Rv1056 (Conserved protein), Mycobacterium tuberculosis

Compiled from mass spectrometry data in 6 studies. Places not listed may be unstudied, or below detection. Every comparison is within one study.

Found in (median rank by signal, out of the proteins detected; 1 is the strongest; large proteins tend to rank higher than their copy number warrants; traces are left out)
cultured cells | no. 710 of 2500 (5 studies, 270 to 1000)

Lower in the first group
zinc-limited vs zinc-replete medium [Mycobacterium tuberculosis H37Rv cultures in Sauton's medium]: 2.2x (n=3)
acid stress pH 4.5 vs pH 6.5 [culture filtrate of Mycobacterium tuberculosis clinical isolate S169 cultures]: quantified only in pH 6.5 (n=3)